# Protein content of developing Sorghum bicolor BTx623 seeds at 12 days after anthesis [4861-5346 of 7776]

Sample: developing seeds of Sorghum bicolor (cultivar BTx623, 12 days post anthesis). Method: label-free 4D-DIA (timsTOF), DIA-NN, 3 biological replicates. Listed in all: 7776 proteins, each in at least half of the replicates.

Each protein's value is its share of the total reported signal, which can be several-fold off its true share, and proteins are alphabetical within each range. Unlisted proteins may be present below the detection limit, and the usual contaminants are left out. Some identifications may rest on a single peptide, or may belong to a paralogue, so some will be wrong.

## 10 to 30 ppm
- 170F8.3 non-specific serine/threonine protein kinase
- GATB Glutamyl-tRNA(Gln) amidotransferase subunit B, chloroplastic/mitochondrial
- LSM8 U6 snRNA-associated Sm-like protein LSm8
- MLO MLO-like protein
- PHYC
- Sb0498s002010 protein-serine/threonine phosphatase
- SORBI_3001G015400 Elongation factor G, mitochondrial
- SORBI_3001G028200 RNA helicase
- SORBI_3001G050700 Large ribosomal subunit protein uL4m
- SORBI_3001G052400 RRM domain-containing protein
- SORBI_3001G064800 Expp1 protein
- SORBI_3001G071400 Protein HIRA
- SORBI_3001G098200 Magnesium-dependent phosphatase-1
- SORBI_3001G099900 Pep3/Vps18 beta-propeller domain-containing protein
- SORBI_3001G111600 Protein kinase domain-containing protein
- SORBI_3001G115800 DUF7734 domain-containing protein
- SORBI_3001G122000 PH domain-containing protein
- SORBI_3001G122400 30S ribosomal protein S13, chloroplastic
- SORBI_3001G124000 Pinin/SDK/MemA protein domain-containing protein
- SORBI_3001G126600 Pescadillo homolog
- SORBI_3001G131900 Hexosyltransferase
- SORBI_3001G143700 Cupin type-1 domain-containing protein
- SORBI_3001G147400 Ferredoxin
- SORBI_3001G161400 Uncharacterized protein
- SORBI_3001G171900 glycerophosphodiester phosphodiesterase
- SORBI_3001G172000 Mitochondrial import receptor subunit TOM5 homolog
- SORBI_3001G178500 Small ribosomal subunit protein uS19m
- SORBI_3001G181700 Uncharacterized protein
- SORBI_3001G199000 Uncharacterized protein
- SORBI_3001G199500 J domain-containing protein
- SORBI_3001G217600 Uncharacterized protein
- SORBI_3001G237300 HMA domain-containing protein
- SORBI_3001G239500 starch synthase
- SORBI_3001G240000 Large ribosomal subunit protein bL28c
- SORBI_3001G243000 HSF-type DNA-binding domain-containing protein
- SORBI_3001G252300 pectinesterase
- SORBI_3001G254600 Uncharacterized protein
- SORBI_3001G281500 ATP-dependent Clp protease proteolytic subunit
- SORBI_3001G290500 non-specific serine/threonine protein kinase
- SORBI_3001G301800 CS domain-containing protein
- SORBI_3001G313500 THH1/TOM1/TOM3 domain-containing protein
- SORBI_3001G324900 Uncharacterized protein
- SORBI_3001G328900 Pectinesterase inhibitor domain-containing protein
- SORBI_3001G332300 Uncharacterized protein
- SORBI_3001G355800 Methyltransferase
- SORBI_3001G364800 Mo25 family protein
- SORBI_3001G367100 Rho-GAP domain-containing protein
- SORBI_3001G368100 Protein DGS1, mitochondrial
- SORBI_3001G372600 Divinyl chlorophyllide a 8-vinyl-reductase, chloroplastic
- SORBI_3001G375800 Uncharacterized protein
- SORBI_3001G378200 Uncharacterized protein
- SORBI_3001G383700 EF-hand domain-containing protein
- SORBI_3001G391900 NIF system FeS cluster assembly NifU C-terminal domain-containing protein
- SORBI_3001G394600 Cytochrome c-552/DMSO reductase-like haem-binding domain-containing protein
- SORBI_3001G395300 ATP-dependent Clp protease proteolytic subunit
- SORBI_3001G397500 4-coumarate--CoA ligase
- SORBI_3001G401600 Uncharacterized protein
- SORBI_3001G425800 SH3 domain-containing protein
- SORBI_3001G426900 Coronatine-insensitive protein 1
- SORBI_3001G433400 RING-type E3 ubiquitin transferase
- SORBI_3001G440200 Senescence domain-containing protein
- SORBI_3001G448100 DNA-directed RNA polymerase subunit beta
- SORBI_3001G452200 Caleosin
- SORBI_3001G456300 Digalactosyldiacylglycerol synthase 2, chloroplastic
- SORBI_3001G460100 Heparanase-like protein 1
- SORBI_3001G460900 Cathepsin propeptide inhibitor domain-containing protein
- SORBI_3001G464900 Calcium-transporting ATPase
- SORBI_3001G467100 SURF1-like protein
- SORBI_3001G474600 CG-1 domain-containing protein
- SORBI_3001G475300 ubiquitinyl hydrolase 1
- SORBI_3001G477700 Anaphase-promoting complex subunit 4 WD40 domain-containing protein
- SORBI_3001G478800 GPI inositol-deacylase
- SORBI_3001G497300 non-specific serine/threonine protein kinase
- SORBI_3001G498200 YTH domain-containing family protein
- SORBI_3001G498900 Uncharacterized protein
- SORBI_3001G501400 Small-subunit processome Utp12 domain-containing protein
- SORBI_3001G504400 Uncharacterized protein
- SORBI_3001G508100 Uncharacterized protein
- SORBI_3001G509200 carotenoid 9,10-dioxygenase
- SORBI_3001G510300 Cytochrome P450
- SORBI_3001G514200 glutathione transferase
- SORBI_3001G514400 glutathione transferase
- SORBI_3001G515600 Uncharacterized protein
- SORBI_3001G526600 UBC core domain-containing protein
- SORBI_3001G529900 Fe2OG dioxygenase domain-containing protein
- SORBI_3001G533400 Molybdate-anion transporter
- SORBI_3001G534300 Myb-like domain-containing protein
- SORBI_3001G534600 Transmembrane and coiled-coil domain-containing protein 4
- SORBI_3001G536400 THO complex subunit 1
- SORBI_3001G541400 Hydrophobic seed protein domain-containing protein
- SORBI_3002G042300 Alpha/beta hydrolase fold-3 domain-containing protein
- SORBI_3002G045800 glucan endo-1,3-beta-D-glucosidase
- SORBI_3002G060900 Uncharacterized protein
- SORBI_3002G076600 BHLH domain-containing protein
- SORBI_3002G088200 Uncharacterized protein
- SORBI_3002G095700 BTB domain-containing protein
- SORBI_3002G103500 Uncharacterized protein
- SORBI_3002G111000 Uncharacterized protein
- SORBI_3002G112100 RNA helicase
- SORBI_3002G112700 Glutamine-dependent NAD(+) synthetase
- SORBI_3002G116200 Adenylate kinase isoenzyme 6 homolog
- SORBI_3002G121600 HTH myb-type domain-containing protein
- SORBI_3002G124900 ATP synthase subunit d, mitochondrial
- SORBI_3002G127400 GH10 domain-containing protein
- SORBI_3002G132300 Manganese-dependent ADP-ribose/CDP-alcohol diphosphatase
- SORBI_3002G133300 CID domain-containing protein
- SORBI_3002G134600 SUZ domain-containing protein
- SORBI_3002G136600 Complex 1 LYR protein domain-containing protein
- SORBI_3002G145300 Probable protein arginine N-methyltransferase 3
- SORBI_3002G147100 GPI inositol-deacylase
- SORBI_3002G161600 TF-B3 domain-containing protein
- SORBI_3002G175400 Delta8-sphingolipid desaturase
- SORBI_3002G175900 Uncharacterized protein
- SORBI_3002G179000 Protein arginine N-methyltransferase 1
- SORBI_3002G181400 Uncharacterized protein
- SORBI_3002G182000 C3H1-type domain-containing protein
- SORBI_3002G185100 succinate dehydrogenase
- SORBI_3002G202400 poly(A)-specific ribonuclease
- SORBI_3002G205300 Uncharacterized protein
- SORBI_3002G211800 ARID domain-containing protein
- SORBI_3002G211900 RING-type E3 ubiquitin transferase
- SORBI_3002G215200 GOST seven transmembrane domain-containing protein
- SORBI_3002G217100 non-specific serine/threonine protein kinase
- SORBI_3002G231600 Glutathione S-transferase
- SORBI_3002G240700 Subtilisin-like protease
- SORBI_3002G246200 Uncharacterized protein
- SORBI_3002G248700 Uncharacterized protein
- SORBI_3002G262800 FAD-dependent oxidoreductase domain-containing protein 1
- SORBI_3002G267700 BZIP domain-containing protein
- SORBI_3002G271700 Rhodanese domain-containing protein
- SORBI_3002G277300 RING-type domain-containing protein
- SORBI_3002G281300 Trafficking protein particle complex subunit 2-like protein
- SORBI_3002G284100 PRONE domain-containing protein
- SORBI_3002G286800 Protein DETOXIFICATION
- SORBI_3002G294100 Cytochrome b561 domain-containing protein
- SORBI_3002G299900 Uncharacterized protein
- SORBI_3002G304100 asparagine--tRNA ligase
- SORBI_3002G308900 Ubiquitin-like domain-containing protein
- SORBI_3002G320600 TOG domain-containing protein
- SORBI_3002G320700 Protein LHCP TRANSLOCATION DEFECT
- SORBI_3002G333100 Uncharacterized protein
- SORBI_3002G342300 Exostosin GT47 domain-containing protein
- SORBI_3002G356900 threonine--tRNA ligase
- SORBI_3002G360900 Uncharacterized protein
- SORBI_3002G367600 Uncharacterized protein
- SORBI_3002G370700 Uncharacterized protein
- SORBI_3002G374400 Erect panicle 2 protein
- SORBI_3002G383100 Protein kinase domain-containing protein
- SORBI_3002G386300 Uncharacterized protein
- SORBI_3002G393700 Synaptotagmin-5
- SORBI_3002G395801 Ubiquitin-like domain-containing protein
- SORBI_3002G419000 non-specific serine/threonine protein kinase
- SORBI_3002G424200 Association with the SNF1 complex (ASC) domain-containing protein
- SORBI_3002G430500 Phosphoinositide phospholipase C
- SORBI_3003G006400 ribonuclease Z
- SORBI_3003G015900 Cwf15/Cwc15 cell cycle control protein
- SORBI_3003G022800 Large ribosomal subunit protein uL23m
- SORBI_3003G024200 glutathione gamma-glutamylcysteinyltransferase
- SORBI_3003G029200 Lecithin-cholesterol acyltransferase-like 1
- SORBI_3003G029800 RNA-dependent RNA polymerase
- SORBI_3003G037000 non-specific serine/threonine protein kinase
- SORBI_3003G040700 Choline kinase N-terminal domain-containing protein
- SORBI_3003G041500 U3 small nucleolar RNA-associated protein 18 homolog
- SORBI_3003G042100 MAR-binding filament-like protein 1
- SORBI_3003G045400 DNA-directed RNA polymerase subunit
- SORBI_3003G051400 Cytochrome c oxidase subunit 5C
- SORBI_3003G061800 Uncharacterized protein
- SORBI_3003G069500 4-hydroxy-4-methyl-2-oxoglutarate aldolase
- SORBI_3003G070800 Glutathione hydrolase
- SORBI_3003G072200 E3 ubiquitin-protein ligase
- SORBI_3003G075100 Mitochondrial glycoprotein
- SORBI_3003G083400 PB1 domain-containing protein
- SORBI_3003G086900 C2 domain-containing protein
- SORBI_3003G088800 Plastocyanin-like domain-containing protein
- SORBI_3003G095900 RNA helicase
- SORBI_3003G115400 Replication factor A protein 3
- SORBI_3003G117500 Rapid alkalinization factor 1
- SORBI_3003G119000 5'-3' exoribonuclease
- SORBI_3003G124100 Uncharacterized protein
- SORBI_3003G124600 RNA helicase
- SORBI_3003G126300 UBA domain-containing protein
- SORBI_3003G128700 Flavin-containing monooxygenase
- SORBI_3003G139300 MDR-like ABC transporter
- SORBI_3003G146800 Pterin-binding domain-containing protein
- SORBI_3003G149300 Protein DETOXIFICATION
- SORBI_3003G150500 ABC1 atypical kinase-like domain-containing protein
- SORBI_3003G151900 Peroxidase
- SORBI_3003G153600 Uncharacterized protein
- SORBI_3003G153700 Golgi apparatus membrane protein TVP23
- SORBI_3003G167900 Fe2OG dioxygenase domain-containing protein
- SORBI_3003G179500 Condensin complex subunit 2
- SORBI_3003G181500 C2H2-type domain-containing protein
- SORBI_3003G185200 J domain-containing protein
- SORBI_3003G185500 Uncharacterized protein
- SORBI_3003G203400 dual-specificity kinase
- SORBI_3003G214700 LisH domain-containing protein
- SORBI_3003G216700 N-acetyltransferase domain-containing protein
- SORBI_3003G217200 Endonuclease/exonuclease/phosphatase domain-containing protein
- SORBI_3003G219600 Ubiquitin-like modifier-activating enzyme ATG7
- SORBI_3003G221000 Pentacotripeptide-repeat region of PRORP domain-containing protein
- SORBI_3003G227900 Cytochrome P450
- SORBI_3003G229400 mitogen-activated protein kinase
- SORBI_3003G230900 Flavanone 4-reductase
- SORBI_3003G235700 Single-stranded DNA-binding protein
- SORBI_3003G247300 GBF-interacting protein 1 N-terminal domain-containing protein
- SORBI_3003G252500 1,3-beta-glucan synthase
- SORBI_3003G261400 IST1-like protein
- SORBI_3003G264800 AB hydrolase-1 domain-containing protein
- SORBI_3003G267900 Glycosyltransferase
- SORBI_3003G271100 Uncharacterized protein
- SORBI_3003G271800 Uncharacterized protein
- SORBI_3003G273300 MYB transcription factor
- SORBI_3003G290200 Haloacid dehalogenase-like hydrolase family protein
- SORBI_3003G292700 Kinesin motor domain-containing protein
- SORBI_3003G293800 mannan endo-1,4-beta-mannosidase
- SORBI_3003G295400 MACPF domain-containing protein
- SORBI_3003G300300 HTH La-type RNA-binding domain-containing protein
- SORBI_3003G300400 DUF642 domain-containing protein
- SORBI_3003G300900 AAA+ ATPase domain-containing protein
- SORBI_3003G306200 Hemimethylated DNA-binding domain-containing protein
- SORBI_3003G311500 DRBM domain-containing protein
- SORBI_3003G312100 Protein MON2 homolog
- SORBI_3003G321300 Uncharacterized protein
- SORBI_3003G323600 Protein translation factor SUI1 homolog
- SORBI_3003G326500 SAP domain-containing protein
- SORBI_3003G326900 Uncharacterized protein
- SORBI_3003G328300 Glycosyltransferase
- SORBI_3003G332800 Arf-GAP domain-containing protein
- SORBI_3003G344600 Ubiquitin-like domain-containing protein
- SORBI_3003G351900 FAS1 domain-containing protein
- SORBI_3003G354900 RCC1-like domain-containing protein
- SORBI_3003G360400 Ubiquitin-like protease family profile domain-containing protein
- SORBI_3003G367500 Fructose-1,6-bisphosphatase, cytosolic
- SORBI_3003G372800 DUF668 domain-containing protein
- SORBI_3003G374700 SUN domain-containing protein
- SORBI_3003G391500 GDP-L-galactose phosphorylase 1
- SORBI_3003G397600 Uncharacterized protein
- SORBI_3003G407100 CBS domain-containing protein
- SORBI_3003G415200 Knottins-like domain-containing protein
- SORBI_3003G432100 NAD(+) kinase
- SORBI_3003G439800 Uncharacterized protein
- SORBI_3004G002500 S5 DRBM domain-containing protein
- SORBI_3004G009600 Brahma1
- SORBI_3004G012400 Mevalonate kinase
- SORBI_3004G025800 ribose-phosphate diphosphokinase
- SORBI_3004G033000 Glycosyltransferase 61 catalytic domain-containing protein
- SORBI_3004G048400 Knottin scorpion toxin-like domain-containing protein
- SORBI_3004G060300 Uncharacterized protein
- SORBI_3004G074000 lycopene beta-cyclase
- SORBI_3004G074300 Biogenesis of lysosome-related organelles complex 1 subunit 2
- SORBI_3004G075200 Protein FLX-like 2
- SORBI_3004G075700 Methyl-CpG-binding domain-containing protein 9
- SORBI_3004G082101 Large ribosomal subunit protein bL12 C-terminal domain-containing protein
- SORBI_3004G093400 Beta-galactosidase
- SORBI_3004G111500 Uncharacterized protein
- SORBI_3004G116100 50S ribosomal protein L21, chloroplastic
- SORBI_3004G125700 Isochorismatase-like domain-containing protein
- SORBI_3004G128800 L-gulonolactone oxidase
- SORBI_3004G129300 Chromo domain-containing protein
- SORBI_3004G143900 indole-3-glycerol-phosphate synthase
- SORBI_3004G155600 J domain-containing protein
- SORBI_3004G167200 Mitochondrial fission protein ELM1
- SORBI_3004G167800 Pectinesterase inhibitor domain-containing protein
- SORBI_3004G168700 Late embryogenesis abundant protein LEA-2 subgroup domain-containing protein
- SORBI_3004G180900 CCHC-type domain-containing protein
- SORBI_3004G184500 Nucleoside diphosphate kinase
- SORBI_3004G190300 Granulins domain-containing protein
- SORBI_3004G196200 Cytochrome P450 724B1
- SORBI_3004G202000 Coiled-coil domain-containing protein 86
- SORBI_3004G204100 Uncharacterized protein
- SORBI_3004G226900 AT3G52170-like helix-turn-helix domain-containing protein
- SORBI_3004G227100 Gem-associated protein 2
- SORBI_3004G227300 BRO1 domain-containing protein
- SORBI_3004G234200 peptidylprolyl isomerase
- SORBI_3004G236400 AAA+ ATPase domain-containing protein
- SORBI_3004G247800 SET domain-containing protein
- SORBI_3004G252500 Peptidase S49 domain-containing protein
- SORBI_3004G255500 SET domain-containing protein
- SORBI_3004G263300 Pentacotripeptide-repeat region of PRORP domain-containing protein
- SORBI_3004G268200 Uncharacterized protein
- SORBI_3004G281300 Protein kinase domain-containing protein
- SORBI_3004G289800 Uncharacterized protein
- SORBI_3004G310900 GOLD domain-containing protein
- SORBI_3004G317100 UDENN domain-containing protein
- SORBI_3004G317500 Bet v I/Major latex protein domain-containing protein
- SORBI_3004G318000 FRIGIDA interacting protein 1
- SORBI_3004G325100 Amino acid transporter transmembrane domain-containing protein
- SORBI_3004G328400 Translation initiation factor IF-3
- SORBI_3004G332400 Neurochondrin
- SORBI_3004G337900 ENTH domain-containing protein
- SORBI_3004G339700 At4g14310 8-bladed propeller domain-containing protein
- SORBI_3004G342500 GST C-terminal domain-containing protein
- SORBI_3004G343000 RRM domain-containing protein
- SORBI_3004G352700 RmlD-like substrate binding domain-containing protein
- SORBI_3005G000500 Kinesin motor domain-containing protein
- SORBI_3005G003400 Uncharacterized protein
- SORBI_3005G015300 Malectin-like domain-containing protein
- SORBI_3005G021500 CID domain-containing protein
- SORBI_3005G025800 protein-tyrosine-phosphatase
- SORBI_3005G032400 B30.2/SPRY domain-containing protein
- SORBI_3005G033700 HMA domain-containing protein
- SORBI_3005G036100 2-carboxy-D-arabinitol-1-phosphatase
- SORBI_3005G047500 Uncharacterized protein
- SORBI_3005G061801 protein-tyrosine-phosphatase
- SORBI_3005G079800 Transcriptional corepressor SEUSS
- SORBI_3005G095900 Protein kinase domain-containing protein
- SORBI_3005G116200 Uncharacterized protein
- SORBI_3005G122000 Uncharacterized protein
- SORBI_3005G149500 S-acyltransferase
- SORBI_3005G172900 Glycosyltransferase
- SORBI_3005G178700 F-box/LRR-repeat protein 15/At3g58940/PEG3-like LRR domain-containing protein
- SORBI_3005G198000 Uncharacterized protein
- SORBI_3005G222200 ATP citrate synthase
- SORBI_3006G002700 Peptidase S54 rhomboid domain-containing protein
- SORBI_3006G008200 Phosphomannomutase
- SORBI_3006G019300 LisH domain-containing protein
- SORBI_3006G021600 TPM domain-containing protein
- SORBI_3006G033200 SNARE-interacting protein KEULE
- SORBI_3006G035350 Uncharacterized protein
- SORBI_3006G036100 Tetratricopeptide repeat (TPR)-like superfamily protein
- SORBI_3006G038200 Sialate O-acetylesterase domain-containing protein
- SORBI_3006G053400 Uncharacterized protein
- SORBI_3006G059000 Exostosin GT47 domain-containing protein
- SORBI_3006G086600 Elongator complex protein 1
- SORBI_3006G100000 Pentacotripeptide-repeat region of PRORP domain-containing protein
- SORBI_3006G109000 Vacuolar iron transporter
- SORBI_3006G115000 Small nuclear ribonucleoprotein Sm D1
- SORBI_3006G121400 Surfeit locus protein 2
- SORBI_3006G126100 Serine/threonine protein phosphatase 2A regulatory subunit
- SORBI_3006G145500 Uncharacterized protein
- SORBI_3006G153600 Isochorismatase-like domain-containing protein
- SORBI_3006G153900 Major facilitator superfamily (MFS) profile domain-containing protein
- SORBI_3006G155000 Mitochondrial intermembrane space import and assembly protein 40 homolog
- SORBI_3006G157300 Uncharacterized protein
- SORBI_3006G158332 Salutaridine reductase
- SORBI_3006G167500 Uncharacterized protein
- SORBI_3006G176700 Uncharacterized protein
- SORBI_3006G179700 Uncharacterized protein
- SORBI_3006G192700 Uncharacterized protein
- SORBI_3006G204400 Maltose excess protein 1-like, chloroplastic
- SORBI_3006G204500 Pectin acetylesterase
- SORBI_3006G220600 (S)-2-hydroxy-acid oxidase
- SORBI_3006G226500 Nucleolar protein 10
- SORBI_3006G227100 NAD-dependent epimerase/dehydratase domain-containing protein
- SORBI_3006G240100 BRCA1-associated protein
- SORBI_3006G243200 beta-aspartyl-peptidase
- SORBI_3006G243500 Alpha-N-acetylglucosaminidase
- SORBI_3006G252900 Ubiquitin-like domain-containing protein
- SORBI_3006G255000 TLDc domain-containing protein
- SORBI_3006G258300 cysteine dioxygenase
- SORBI_3006G263800 Haloacid dehalogenase-like hydrolase domain-containing protein
- SORBI_3006G270400 Choline transporter-like protein
- SORBI_3006G280600 CAP-Gly domain-containing protein
- SORBI_3007G002200 Uncharacterized protein
- SORBI_3007G026300 Pre-mRNA-splicing factor SLU7
- SORBI_3007G027301 Glycosyltransferase
- SORBI_3007G030900 RING-type domain-containing protein
- SORBI_3007G061400 J domain-containing protein
- SORBI_3007G065400 CID domain-containing protein
- SORBI_3007G091100 Purple acid phosphatase
- SORBI_3007G098100 Nuclear nucleic acid-binding protein C1D
- SORBI_3007G098800 DNA-(apurinic or apyrimidinic site) lyase
- SORBI_3007G116100 Thioredoxin-like protein CITRX, chloroplastic
- SORBI_3007G125700 Strictosidine synthase conserved region domain-containing protein
- SORBI_3007G126100 alpha,alpha-trehalose-phosphate synthase (UDP-forming)
- SORBI_3007G131900 Uncharacterized protein
- SORBI_3007G132100 CCZ1/INTU/HSP4 first Longin domain-containing protein
- SORBI_3007G136800 RRM domain-containing protein
- SORBI_3007G137350 U3 small nucleolar RNA-associated protein 15 C-terminal domain-containing protein
- SORBI_3007G143000 Small ribosomal subunit protein uS17c
- SORBI_3007G146400 1-phosphatidylinositol-3-phosphate 5-kinase
- SORBI_3007G156200 Fucosyltransferase
- SORBI_3007G161800 Carbohydrate kinase PfkB domain-containing protein
- SORBI_3007G162600 7-hydroxymethyl chlorophyll a reductase, chloroplastic
- SORBI_3007G166200 malate dehydrogenase (NADP(+))
- SORBI_3007G167200 Carboxypeptidase
- SORBI_3007G188500 Uncharacterized protein
- SORBI_3007G192300 Peroxidase
- SORBI_3007G195400 FHA domain-containing protein
- SORBI_3007G197600 Uncharacterized protein
- SORBI_3007G198300 Inositol polyphosphate-related phosphatase domain-containing protein
- SORBI_3007G205000 RanBP2-type domain-containing protein
- SORBI_3007G207400 Serine/threonine-protein phosphatase
- SORBI_3007G208600 Disease resistance R13L4/SHOC-2-like LRR domain-containing protein
- SORBI_3007G212800 ferroxidase
- SORBI_3007G222800 RRM domain-containing protein
- SORBI_3008G011100 Nucleoporin autopeptidase
- SORBI_3008G029300 CBS domain-containing protein
- SORBI_3008G048600 Cystatin domain-containing protein
- SORBI_3008G059100 Amino acid transporter transmembrane domain-containing protein
- SORBI_3008G062200 3-methyl-2-oxobutanoate dehydrogenase (2-methylpropanoyl-transferring)
- SORBI_3008G096800 NnrU domain-containing protein
- SORBI_3008G106700 NmrA-like domain-containing protein
- SORBI_3008G113600 Glutathione synthetase
- SORBI_3008G115500 t-SNARE coiled-coil homology domain-containing protein
- SORBI_3008G140400 Diacylglycerol kinase
- SORBI_3008G161000 non-specific serine/threonine protein kinase
- SORBI_3008G163500 WD repeat-containing protein 75 second beta-propeller domain-containing protein
- SORBI_3008G169200 Srp40 C-terminal domain-containing protein
- SORBI_3008G171000 MPBQ/MBSQ family SAM-binding methyltransferase profile domain-containing protein
- SORBI_3008G184100 Peptidase A1 domain-containing protein
- SORBI_3008G188600 VOC domain-containing protein
- SORBI_3008G191200 AAA+ ATPase domain-containing protein
- SORBI_3008G192900 Cyclic nucleotide-binding domain-containing protein
- SORBI_3009G007700 DUF6598 domain-containing protein
- SORBI_3009G024500 Large ribosomal subunit protein uL10c
- SORBI_3009G025100 Sugar phosphate transporter domain-containing protein
- SORBI_3009G028100 J domain-containing protein
- SORBI_3009G037800 Phosphoglycerate mutase-like protein AT74H
- SORBI_3009G043600 glutathione transferase
- SORBI_3009G053900 HECT-type E3 ubiquitin transferase
- SORBI_3009G068300 Uncharacterized protein
- SORBI_3009G070600 Acid phosphatase
- SORBI_3009G073400 Hexosyltransferase
- SORBI_3009G077100 Mediator of RNA polymerase II transcription subunit 32
- SORBI_3009G085500 AB hydrolase-1 domain-containing protein
- SORBI_3009G105800 FHA domain-containing protein
- SORBI_3009G105900 Cation chloride cotransporter
- SORBI_3009G114800 Thioesterase domain-containing protein
- SORBI_3009G114900 Uncharacterized protein
- SORBI_3009G116766 AB hydrolase-1 domain-containing protein
- SORBI_3009G117000 TFIIS N-terminal domain-containing protein
- SORBI_3009G118300 C2 domain-containing protein
- SORBI_3009G131100 BI1-like protein
- SORBI_3009G131800 Peptide-methionine (R)-S-oxide reductase
- SORBI_3009G168800 Uncharacterized protein
- SORBI_3009G170200 Translation initiation factor IF-2, chloroplastic
- SORBI_3009G183300 Glycerol-3-phosphate dehydrogenase [NAD(+)]
- SORBI_3009G184000 Peptidase C14 caspase domain-containing protein
- SORBI_3009G190200 KOW domain-containing protein
- SORBI_3009G195100 Mitochondrial import inner membrane translocase subunit TIM50
- SORBI_3009G199601 Globin domain-containing protein
- SORBI_3009G214200 phosphoribosylamine--glycine ligase
- SORBI_3009G254200 DYW domain-containing protein
- SORBI_3009G258500 NLE domain-containing protein
- SORBI_3010G003400 DExH-box ATP-dependent RNA helicase DExH9
- SORBI_3010G014100 J domain-containing protein
- SORBI_3010G019000 SPX domain-containing protein
- SORBI_3010G020800 Aminotransferase class I/classII large domain-containing protein
- SORBI_3010G026300 Band 7 domain-containing protein
- SORBI_3010G035200 Uncharacterized protein
- SORBI_3010G039000 Uncharacterized protein
- SORBI_3010G039800 BRISC and BRCA1-A complex member 1
- SORBI_3010G040900 Trafficking protein particle complex subunit
- SORBI_3010G047400 UBA domain-containing protein
- SORBI_3010G048600 Glycosyltransferase
- SORBI_3010G057300 galactinol--sucrose galactosyltransferase
- SORBI_3010G063300 Protein kinase domain-containing protein
- SORBI_3010G066500 Uncharacterized protein
- SORBI_3010G067700 TRF2/HOY1 PH-like domain-containing protein
- SORBI_3010G071200 E2 ubiquitin-conjugating enzyme
- SORBI_3010G071600 BHLH domain-containing protein
- SORBI_3010G072000 Probable cinnamyl alcohol dehydrogenase
- SORBI_3010G074500 phosphopantothenoylcysteine decarboxylase
- SORBI_3010G077000 non-specific serine/threonine protein kinase
- SORBI_3010G081200 Uncharacterized protein
- SORBI_3010G088000 RRM domain-containing protein
- SORBI_3010G095000 fructokinase
- SORBI_3010G101300 Pyruvate dehydrogenase E1 component subunit alpha
- SORBI_3010G103700 DNA polymerase alpha subunit B
- SORBI_3010G129600 Tyrosine-protein phosphatase domain-containing protein
- SORBI_3010G148932 Uncharacterized protein
- SORBI_3010G177100 Protein kinase domain-containing protein
- SORBI_3010G178200 Uncharacterized protein
- SORBI_3010G185700 EF-hand domain-containing protein
- SORBI_3010G188200 Vesicle transport protein
- SORBI_3010G195000 SEC7 domain-containing protein
- SORBI_3010G195600 NAD-dependent epimerase/dehydratase domain-containing protein
- SORBI_3010G198000 tryptophan synthase
- SORBI_3010G199800 UBX domain-containing protein
- SORBI_3010G208400 Lysosomal Pro-X carboxypeptidase
- SORBI_3010G210500 Magnesium transporter
- SORBI_3010G212700 Uncharacterized protein
- SORBI_3010G215600 Homogentisate phytyltransferase
- SORBI_3010G240300 Beta-glucosidase
- SORBI_3010G244600 NIF system FeS cluster assembly NifU C-terminal domain-containing protein
- SORBI_3010G247400 Brix domain-containing protein
- SORBI_3010G253100 RanBP2-type domain-containing protein
- SORBI_3010G262300 DUF1640 domain-containing protein
- SORBI_3010G269500 Anaphase-promoting complex subunit 4 WD40 domain-containing protein
- SORBI_3010G270800 GDSL esterase/lipase
- SORBI_3K031800 3'(2'),5'-bisphosphate nucleotidase
- SORBI_3K043400 Uncharacterized protein
- SR45 Arginine/serine-rich splicing factor SR45 transcript I
- THI1-1 Thiamine thiazole synthase 1, chloroplastic
- ycf3 Photosystem I assembly protein Ycf3